## PLEKHG3 – Pleckstrin homology and RhoGEF domain containing G3, Sus scrofa [A0A287BRE7]

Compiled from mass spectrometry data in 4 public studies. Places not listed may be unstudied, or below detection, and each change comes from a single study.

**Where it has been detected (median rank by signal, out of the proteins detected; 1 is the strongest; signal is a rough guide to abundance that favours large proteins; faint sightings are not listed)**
* anterior pituitary cells [no. 1100 of 6400 (1 study)]
* stomach pylorus [no. 1700 of 3000 (1 study)]
* kidney [no. 2200 of 3300 (1 study)]
* pancreatic ductal organoids [no. 4400 of 8300 (1 study)]